## Fasting plasma metabolites in normal-weight women after one month on a eucaloric high-fat diet (positive-mode LC-MS)

Healthy normal-weight women ate only provided food for about a month, on a diet supplying roughly 48% of calories from fat with total calories matched to their needs, so weight stayed stable. Fasting plasma at the end of the diet was compared with plasma from the same women beforehand, measured in positive ion mode. The study asked whether dietary fat alone reproduces the reduced pituitary gonadotropin output seen in obesity.

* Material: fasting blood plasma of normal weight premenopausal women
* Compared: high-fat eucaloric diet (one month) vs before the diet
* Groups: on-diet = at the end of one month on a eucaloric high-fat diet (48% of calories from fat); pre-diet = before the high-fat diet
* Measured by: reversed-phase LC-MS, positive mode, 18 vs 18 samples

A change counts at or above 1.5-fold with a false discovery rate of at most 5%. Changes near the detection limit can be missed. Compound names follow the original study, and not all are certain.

Of 64 compounds compared, none was higher and 1 lower in “on-diet” than in “pre-diet”.

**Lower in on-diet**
molecule	factor	consistent replicates
Bilirubin	3.1×	15/18

Bilirubin, the haem breakdown product carried in plasma bound to albumin, fell about threefold. Bilirubin is light-sensitive, so sample handling can affect its measured level.